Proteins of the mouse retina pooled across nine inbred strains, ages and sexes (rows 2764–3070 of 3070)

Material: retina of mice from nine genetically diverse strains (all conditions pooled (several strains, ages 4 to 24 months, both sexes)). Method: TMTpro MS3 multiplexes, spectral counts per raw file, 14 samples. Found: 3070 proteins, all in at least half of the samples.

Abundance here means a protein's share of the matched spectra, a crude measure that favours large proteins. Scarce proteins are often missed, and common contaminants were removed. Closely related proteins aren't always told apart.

Celf1 [P28659] [43 ppm, found in 10 of 14]
Mdn1 [A2ANY6] [43 ppm, found in 10 of 14]
Flot2 [Q60634] [43 ppm, found in 10 of 14]
Dock9 [Q8BIK4] [43 ppm, found in 10 of 14]
Sltm [Q8CH25] [43 ppm, found in 8 of 14]
Gng4 [P50153] [43 ppm, found in 10 of 14]
Tanc1 [Q0VGY8] [43 ppm, found in 10 of 14]
Rmc1 [Q8VC42] [43 ppm, found in 9 of 14]
Pold3 [Q9EQ28] [43 ppm, found in 10 of 14]
Evl [P70429] [43 ppm, found in 10 of 14]
Cavin1 [O54724] [43 ppm, found in 10 of 14]
Mrpl47 [Q8K2Y7] [43 ppm, found in 10 of 14]
Snap23 [O09044] [43 ppm, found in 10 of 14]
Mob4 [Q6PEB6] [43 ppm, found in 10 of 14]
Zfpl1 [Q9DB43] [43 ppm, found in 9 of 14]
Ccny [Q8BGU5] [43 ppm, found in 10 of 14]
Ino80 [Q6ZPV2] [43 ppm, found in 10 of 14]
Adpgk [Q8VDL4] [43 ppm, found in 10 of 14]
Ttll12 [Q3UDE2] [43 ppm, found in 9 of 14]
Ipo11 [Q8K2V6] [43 ppm, found in 10 of 14]
Lzic [Q8K3C3] [43 ppm, found in 10 of 14]
Orc3 [Q9JK30] [43 ppm, found in 10 of 14]
Tomm5 [B1AXP6] [43 ppm, found in 10 of 14]
Sf3b4 [Q8QZY9] [43 ppm, found in 10 of 14]
Eea1 [Q8BL66] [43 ppm, found in 10 of 14]
Ndrg4 [Q8BTG7] [43 ppm, found in 10 of 14]
Pgs1 [Q8BHF7] [43 ppm, found in 10 of 14]
Crip2 [Q9DCT8] [43 ppm, found in 8 of 14]
Prrc1 [Q3UPH1] [43 ppm, found in 10 of 14]
Ralgapa1 [Q6GYP7] [43 ppm, found in 10 of 14]
Exoc1 [Q8R3S6] [43 ppm, found in 10 of 14]
Wdr18 [Q4VBE8] [43 ppm, found in 10 of 14]
Fip1l1 [Q9D824] [43 ppm, found in 10 of 14]
Srp9 [P49962] [43 ppm, found in 9 of 14]
Zbtb38 [Q3LR78] [43 ppm, found in 10 of 14]
Arb2a [Q3TNH5] [43 ppm, found in 10 of 14]
Rxra [P28700] [43 ppm, found in 10 of 14]
Nbas [E9Q411] [43 ppm, found in 10 of 14]
Vma12 [Q5SYH2] [43 ppm, found in 9 of 14]
Sec23b [Q9D662] [43 ppm, found in 10 of 14]
Cox4i2 [Q91W29] [43 ppm, found in 10 of 14]
Itm2b [O89051] [43 ppm, found in 10 of 14]
Kiaa1549 [Q68FD9] [43 ppm, found in 10 of 14]
Morc2a [Q69ZX6] [43 ppm, found in 10 of 14]
Jagn1 [Q5XKN4] [43 ppm, found in 10 of 14]
Nras [P08556] [43 ppm, found in 10 of 14]
Cpne3 [Q8BT60] [43 ppm, found in 10 of 14]
Pigg [D3Z3Y1] [43 ppm, found in 10 of 14]
Myom1 [Q62234] [43 ppm, found in 10 of 14]
Ddx50 [Q99MJ9] [43 ppm, found in 10 of 14]
Chmp6 [P0C0A3] [43 ppm, found in 10 of 14]
Ulk3 [Q3U3Q1] [43 ppm, found in 10 of 14]
Usp6nl [Q80XC3] [43 ppm, found in 10 of 14]
Hspb6 [Q5EBG6] [43 ppm, found in 10 of 14]
Vtn [P29788] [43 ppm, found in 10 of 14]
Amacr [O09174] [43 ppm, found in 9 of 14]
Slc29a1 [Q9JIM1] [43 ppm, found in 10 of 14]
Nit1 [Q8VDK1] [43 ppm, found in 10 of 14]
1810009N02Rik [Q9D927] [43 ppm, found in 10 of 14]
Ccdc91 [Q9D8L5] [43 ppm, found in 10 of 14]
Xrn1 [P97789] [43 ppm, found in 10 of 14]
Skic3 [F8VPK0] [38 ppm, found in 9 of 14]
Atrx [Q61687] [38 ppm, found in 9 of 14]
Ipo4 [Q8VI75] [38 ppm, found in 8 of 14]
Ngef [Q8CHT1] [38 ppm, found in 8 of 14]
Spag7 [Q7TNE3] [38 ppm, found in 9 of 14]
Pkn1 [P70268] [38 ppm, found in 9 of 14]
Ppp2r5c [Q60996] [37 ppm, found in 9 of 14]
Znf771 [Q8BJ90] [37 ppm, found in 9 of 14]
Drap1 [Q9D6N5] [37 ppm, found in 9 of 14]
Rras [P10833] [37 ppm, found in 8 of 14]
Cdk9 [Q99J95] [37 ppm, found in 8 of 14]
Rasa1 [E9PYG6] [37 ppm, found in 9 of 14]
Kidins220 [E9Q9B7] [37 ppm, found in 9 of 14]
Crygb [P04344] [37 ppm, found in 8 of 14]
Erich3 [F6QRE9] [37 ppm, found in 9 of 14]
Adgrl1 [Q80TR1] [37 ppm, found in 9 of 14]
Brox [Q8K2Q7] [37 ppm, found in 9 of 14]
Kcnd3 [Q9Z0V1] [37 ppm, found in 9 of 14]
Gripap1 [Q8VD04] [37 ppm, found in 9 of 14]
Golga2 [Q921M4] [37 ppm, found in 9 of 14]
Gigyf2 [Q6Y7W8] [37 ppm, found in 9 of 14]
Stk38l [Q7TSE6] [37 ppm, found in 9 of 14]
Nrgn [P60761] [37 ppm, found in 9 of 14]
Ptprd [Q64487] [37 ppm, found in 9 of 14]
Nup98 [Q6PFD9] [37 ppm, found in 9 of 14]
Reps1 [O54916] [37 ppm, found in 9 of 14]
Abcf3 [Q8K268] [37 ppm, found in 8 of 14]
Rps6ka3 [P18654] [37 ppm, found in 9 of 14]
Tars3 [Q8BLY2] [37 ppm, found in 9 of 14]
Trir [Q9D735] [37 ppm, found in 8 of 14]
Tomm34 [Q9CYG7] [37 ppm, found in 9 of 14]
Ptar1 [A0A494B9V8] [37 ppm, found in 9 of 14]
Crlf3 [Q9Z2L7] [37 ppm, found in 9 of 14]
Ubxn7 [Q6P5G6] [37 ppm, found in 9 of 14]
Brd3 [Q8K2F0] [37 ppm, found in 9 of 14]
Abcb10 [Q9JI39] [37 ppm, found in 9 of 14]
Wdr13 [Q91V09] [37 ppm, found in 9 of 14]
Lcmt1 [A2RTH5] [37 ppm, found in 9 of 14]
Cand2 [Q6ZQ73] [37 ppm, found in 9 of 14]
Glrx5 [Q80Y14] [37 ppm, found in 9 of 14]
Ddr1 [Q03146] [37 ppm, found in 9 of 14]
Mylk [Q6PDN3] [37 ppm, found in 9 of 14]
Mki67 [E9PVX6] [37 ppm, found in 9 of 14]
Lama5 [Q61001] [37 ppm, found in 8 of 14]
Ndufaf3 [Q9JKL4] [37 ppm, found in 9 of 14]
Klhl36 [Q8R124] [37 ppm, found in 9 of 14]
Clip2 [Q9Z0H8] [37 ppm, found in 9 of 14]
Tor1aip1 [Q921T2] [37 ppm, found in 8 of 14]
Slc25a46 [Q9CQS4] [37 ppm, found in 9 of 14]
Vwa8 [Q8CC88] [37 ppm, found in 9 of 14]
Cdkn2aip [Q8BI72] [37 ppm, found in 9 of 14]
Vps50 [Q8CI71] [37 ppm, found in 9 of 14]
Atp5if1 [O35143] [37 ppm, found in 9 of 14]
Pnpla8 [Q8K1N1] [37 ppm, found in 9 of 14]
Fubp3 [Q3ULP9] [37 ppm, found in 9 of 14]
Ubr1 [O70481] [37 ppm, found in 9 of 14]
Dnajc24 [Q91ZF0] [37 ppm, found in 9 of 14]
Xxylt1 [Q3U4G3] [37 ppm, found in 9 of 14]
Lrrc8a [Q80WG5] [37 ppm, found in 9 of 14]
Fhip1b [Q3U2I3] [37 ppm, found in 9 of 14]
Rabep1 [O35551] [37 ppm, found in 9 of 14]
Uap1l1 [Q3TW96] [37 ppm, found in 9 of 14]
Sec24a [Q3U2P1] [37 ppm, found in 9 of 14]
Gdap1l1 [Q8VE33] [37 ppm, found in 9 of 14]
Maged2 [Q3TFU3] [37 ppm, found in 9 of 14]
Coro1a [O89053] [37 ppm, found in 9 of 14]
Fam120c [Q8C3F2] [37 ppm, found in 9 of 14]
Thoc1 [Q8R3N6] [37 ppm, found in 9 of 14]
Gm6871 [L7N248] [37 ppm, found in 8 of 14]
Cep120 [Q7TSG1] [37 ppm, found in 9 of 14]
Ggps1 [Q9WTN0] [37 ppm, found in 9 of 14]
Mindy2 [Q6PDI6] [37 ppm, found in 9 of 14]
Dcx [O88809] [37 ppm, found in 9 of 14]
Larp7 [Q05CL8] [37 ppm, found in 9 of 14]
Pycr3 [Q9DCC4] [37 ppm, found in 8 of 14]
Gcfc2 [Q8BKT3] [37 ppm, found in 9 of 14]
Plbd2 [Q3TCN2] [37 ppm, found in 9 of 14]
Ccdc85c [E9Q6B2] [37 ppm, found in 9 of 14]
Cdv3 [Q4VAA2] [37 ppm, found in 9 of 14]
Vps28 [Q9D1C8] [37 ppm, found in 9 of 14]
Dtnb [O70585] [37 ppm, found in 8 of 14]
Elovl4 [Q9EQC4] [37 ppm, found in 9 of 14]
Txndc12 [Q9CQU0] [37 ppm, found in 9 of 14]
Aars2 [Q14CH7] [37 ppm, found in 9 of 14]
Rab27b [Q99P58] [37 ppm, found in 9 of 14]
Vldlr [P98156] [37 ppm, found in 9 of 14]
Clip3 [B9EHT4] [37 ppm, found in 9 of 14]
Vps39 [Q8R5L3] [37 ppm, found in 8 of 14]
Lrrc40 [Q9CRC8] [37 ppm, found in 9 of 14]
Rabepk [Q8VCH5] [36 ppm, found in 9 of 14]
Sqstm1 [Q64337] [36 ppm, found in 9 of 14]
Clint1 [Q99KN9] [36 ppm, found in 9 of 14]
Akap10 [O88845] [36 ppm, found in 9 of 14]
Mab21l1 [O70299] [32 ppm, found in 8 of 14]
Lnpep [Q8C129] [32 ppm, found in 8 of 14]
Dcaf7 [P61963] [32 ppm, found in 8 of 14]
Q80X32 (UPF0461 protein C5orf24 homolog) [31 ppm, found in 8 of 14]
Pik3c3 [Q6PF93] [31 ppm, found in 8 of 14]
Heatr5b [Q8C547] [31 ppm, found in 8 of 14]
Maz [P56671] [31 ppm, found in 8 of 14]
Mtnd1 [P03888] [31 ppm, found in 8 of 14]
Oxa1l [Q8BGA9] [31 ppm, found in 8 of 14]
Prpf3 [Q922U1] [31 ppm, found in 8 of 14]
Ncbp2 [Q9CQ49] [31 ppm, found in 8 of 14]
Cav1 [P49817] [31 ppm, found in 8 of 14]
Acads [Q07417] [31 ppm, found in 8 of 14]
Gga1 [Q8R0H9] [31 ppm, found in 8 of 14]
Lsm12 [Q9D0R8] [31 ppm, found in 8 of 14]
Atg2b [Q80XK6] [31 ppm, found in 8 of 14]
Naa30 [Q8CES0] [31 ppm, found in 8 of 14]
Myh11 [O08638] [31 ppm, found in 8 of 14]
Sat2 [Q6P8J2] [31 ppm, found in 8 of 14]
Itsn2 [Q9Z0R6] [31 ppm, found in 8 of 14]
Fam114a2 [Q8VE88] [31 ppm, found in 8 of 14]
Abhd6 [Q8R2Y0] [31 ppm, found in 8 of 14]
Fxr2 [Q9WVR4] [31 ppm, found in 8 of 14]
Mpp3 [O88910] [31 ppm, found in 8 of 14]
Itgb1 [P09055] [31 ppm, found in 8 of 14]
Poldip2 [Q91VA6] [31 ppm, found in 8 of 14]
Tsc1 [Q9EP53] [31 ppm, found in 8 of 14]
Ksr1 [Q61097] [31 ppm, found in 8 of 14]
Sbno2 [Q7TNB8] [31 ppm, found in 8 of 14]
Ints7 [Q7TQK1] [31 ppm, found in 8 of 14]
Mien1 [Q9CQ86] [31 ppm, found in 8 of 14]
Polr2i [P60898] [31 ppm, found in 8 of 14]
Yars2 [Q8BYL4] [31 ppm, found in 8 of 14]
Mff [Q6PCP5] [31 ppm, found in 8 of 14]
Pdp1 [Q3UV70] [31 ppm, found in 8 of 14]
Pqbp1 [Q91VJ5] [31 ppm, found in 8 of 14]
Pdk3 [Q922H2] [31 ppm, found in 8 of 14]
Rbbp5 [Q8BX09] [31 ppm, found in 8 of 14]
Dab2ip [Q3UHC7] [31 ppm, found in 8 of 14]
Slc44a2 [Q8BY89] [31 ppm, found in 8 of 14]
S100b [P50114] [31 ppm, found in 8 of 14]
Rpa1 [Q8VEE4] [31 ppm, found in 8 of 14]
Ppp4r3a [Q6P2K6] [31 ppm, found in 7 of 14]
Cfap36 [Q8C6E0] [31 ppm, found in 8 of 14]
Bysl [O54825] [31 ppm, found in 8 of 14]
Arhgef2 [Q60875] [31 ppm, found in 8 of 14]
Pde4d [Q01063] [31 ppm, found in 8 of 14]
Khk [P97328] [31 ppm, found in 8 of 14]
Tomm7 [Q9D173] [31 ppm, found in 8 of 14]
Pfdn6 [Q03958] [31 ppm, found in 8 of 14]
Fmn2 [Q9JL04] [31 ppm, found in 8 of 14]
Kif1b [Q60575] [31 ppm, found in 8 of 14]
Pfdn1 [Q9CWM4] [31 ppm, found in 8 of 14]
Slc4a1 [P04919] [31 ppm, found in 8 of 14]
Pon2 [Q62086] [31 ppm, found in 7 of 14]
Selenom [Q8VHC3] [31 ppm, found in 8 of 14]
Efr3a [Q8BG67] [31 ppm, found in 8 of 14]
Synm [Q70IV5] [31 ppm, found in 8 of 14]
Ptk2 [P34152] [31 ppm, found in 8 of 14]
Trim36 [Q80WG7] [31 ppm, found in 8 of 14]
Pip5k1c [O70161] [31 ppm, found in 7 of 14]
Crip1 [P63254] [31 ppm, found in 8 of 14]
Dyrk1a [Q61214] [30 ppm, found in 8 of 14]
Ramac [Q9CQY2] [30 ppm, found in 8 of 14]
Bola2 [Q8BGS2] [30 ppm, found in 8 of 14]
Dnmt3a [O88508] [30 ppm, found in 8 of 14]
Ntmt1 [Q8R2U4] [30 ppm, found in 8 of 14]
Rae1 [Q8C570] [30 ppm, found in 8 of 14]
Gtf2a1 [Q99PM3] [30 ppm, found in 8 of 14]
Myo1d [Q5SYD0] [30 ppm, found in 8 of 14]
Golph3 [Q9CRA5] [30 ppm, found in 8 of 14]
Ubxn4 [Q8VCH8] [25 ppm, found in 7 of 14]
Tsr2 [Q8C8T8] [25 ppm, found in 7 of 14]
Nefh [P19246] [25 ppm, found in 7 of 14]
Arih2 [Q9Z1K6] [25 ppm, found in 7 of 14]
Agk [Q9ESW4] [25 ppm, found in 7 of 14]
Tpd52l2 [Q9CYZ2] [25 ppm, found in 7 of 14]
Rab24 [P35290] [25 ppm, found in 7 of 14]
Naa50 [Q6PGB6] [25 ppm, found in 7 of 14]
Znf32 [Q80V23] [25 ppm, found in 7 of 14]
Csk [P41241] [25 ppm, found in 7 of 14]
Sec14l1 [A8Y5H7] [25 ppm, found in 7 of 14]
Kifap3 [P70188] [25 ppm, found in 7 of 14]
Ephx1 [Q9D379] [25 ppm, found in 7 of 14]
Tom1 [O88746] [25 ppm, found in 7 of 14]
Vps33a [Q9D2N9] [25 ppm, found in 7 of 14]
Dync1li2 [Q6PDL0] [25 ppm, found in 7 of 14]
Plekhd1 [B2RPU2] [25 ppm, found in 7 of 14]
Rock2 [P70336] [25 ppm, found in 7 of 14]
Ube4a [E9Q735] [25 ppm, found in 7 of 14]
Rab3ip [Q68EF0] [25 ppm, found in 7 of 14]
Wnk1 [P83741] [25 ppm, found in 7 of 14]
Mbd2 [Q9Z2E1] [25 ppm, found in 7 of 14]
Sult4a1 [P63046] [25 ppm, found in 7 of 14]
Gm5157 [A0A087WRH8] [25 ppm, found in 7 of 14]
Wdr48 [Q8BH57] [25 ppm, found in 7 of 14]
Mob1a [Q921Y0] [25 ppm, found in 7 of 14]
Grip1 [Q925T6] [25 ppm, found in 7 of 14]
Arl2bp [Q9D385] [25 ppm, found in 7 of 14]
Timm23 [Q9WTQ8] [25 ppm, found in 7 of 14]
Cwc22 [Q8C5N3] [25 ppm, found in 7 of 14]
Slc30a9 [Q5IRJ6] [25 ppm, found in 7 of 14]
Csnk1d [Q9DC28] [25 ppm, found in 7 of 14]
Znf532 [Q6NXK2] [25 ppm, found in 7 of 14]
Acss2 [Q9QXG4] [25 ppm, found in 7 of 14]
Ptpmt1 [Q66GT5] [25 ppm, found in 7 of 14]
Ift81 [O35594] [25 ppm, found in 7 of 14]
Sipa1l1 [Q8C0T5] [25 ppm, found in 7 of 14]
Vps18 [Q8R307] [25 ppm, found in 7 of 14]
Ift22 [Q9DAI2] [25 ppm, found in 7 of 14]
Commd10 [Q8JZY2] [25 ppm, found in 7 of 14]
Zmym3 [Q9JLM4] [25 ppm, found in 7 of 14]
Pmpcb [Q9CXT8] [25 ppm, found in 7 of 14]
Dtd2 [Q8BHA3] [25 ppm, found in 7 of 14]
Tmem30a [Q8VEK0] [25 ppm, found in 7 of 14]
Txnrd2 [Q9JLT4] [25 ppm, found in 7 of 14]
Pitpnm3 [Q3UHE1] [25 ppm, found in 7 of 14]
Shfl [Q8CAK3] [24 ppm, found in 7 of 14]
Phlpp2 [Q8BXA7] [24 ppm, found in 7 of 14]
Plch1 [Q4KWH5] [24 ppm, found in 7 of 14]
Sf3b5 [Q923D4] [24 ppm, found in 7 of 14]
Eif3j1 [Q3UGC7] [24 ppm, found in 7 of 14]
Clic4 [Q9QYB1] [24 ppm, found in 7 of 14]
Cda [P56389] [24 ppm, found in 7 of 14]
Scrib [Q80U72] [24 ppm, found in 7 of 14]
L2hgdh [Q91YP0] [24 ppm, found in 7 of 14]
Rsbn1l [D3Z0K6] [24 ppm, found in 7 of 14]
Abca1 [P41233] [24 ppm, found in 7 of 14]
Dguok [Q9QX60] [24 ppm, found in 7 of 14]
Mrpl3 [Q99N95] [24 ppm, found in 7 of 14]
Mbd1 [Q9Z2E2] [24 ppm, found in 7 of 14]
Prune2 [Q52KR3] [24 ppm, found in 7 of 14]
Cxxc1 [Q9CWW7] [24 ppm, found in 7 of 14]
Pex1 [Q5BL07] [24 ppm, found in 7 of 14]
Tmem63b [Q3TWI9] [24 ppm, found in 7 of 14]
Ahi1 [Q8K3E5] [24 ppm, found in 7 of 14]
Mid1 [O70583] [24 ppm, found in 7 of 14]
Cd200 [O54901] [24 ppm, found in 7 of 14]
Ntng1 [Q8R4G0] [24 ppm, found in 7 of 14]
Erc2 [Q6PH08] [24 ppm, found in 7 of 14]
Snta1 [Q61234] [24 ppm, found in 7 of 14]
Adarb1 [Q91ZS8] [24 ppm, found in 7 of 14]
Nqo1 [Q64669] [24 ppm, found in 7 of 14]
Shroom2 [A2ALU4] [24 ppm, found in 7 of 14]
Fam98a [Q3TJZ6] [24 ppm, found in 7 of 14]
Tubb6 [Q922F4] [24 ppm, found in 7 of 14]
Dars2 [Q8BIP0] [24 ppm, found in 7 of 14]
Eml2 [Q7TNG5] [24 ppm, found in 7 of 14]
Strn3 [Q9ERG2] [24 ppm, found in 7 of 14]
Vsx2 [Q61412] [24 ppm, found in 7 of 14]
Tubgcp3 [P58854] [24 ppm, found in 7 of 14]
Prkag1 [O54950] [24 ppm, found in 7 of 14]
Gne [Q91WG8] [24 ppm, found in 7 of 14]